Drosophila melanogaster Sideroflexin-2 (Sfxn2)

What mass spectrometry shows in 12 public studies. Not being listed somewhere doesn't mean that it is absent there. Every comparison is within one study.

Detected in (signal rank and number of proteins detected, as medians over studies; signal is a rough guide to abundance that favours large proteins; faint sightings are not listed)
head: #710 of 4600 (4 studies, 520 to 990)
whole body: #1100 of 4300 (2 studies, 770 to 1300)
prepupa: #1500 of 6900 (1 study)
larva: #1600 of 5100 (2 studies, 1300 to 2000)
female reproductive tract: #1000 of 1700 (1 study)
flight muscle: #1500 of 2200 (1 study)
testis: #2500 of 5700 (1 study)

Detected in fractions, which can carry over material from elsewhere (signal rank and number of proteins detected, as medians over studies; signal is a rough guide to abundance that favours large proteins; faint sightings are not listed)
Kc167 cells, nucleus: #980 of 3600 (1 study)

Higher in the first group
fat body of third instar Drosophila melanogaster larvae | POLγ exonuclease-deficient mtDNA mutator vs tamas wild-type control | 3.4× (n=4)
dissected guts of adult male Drosophila melanogaster | P. entomophila infection (16 h) vs uninfected | 1.5× (n=5)
whole third instar Drosophila melanogaster larvae | POLγ exonuclease-deficient mtDNA mutator vs tamas wild-type control | 1.6× (n=4)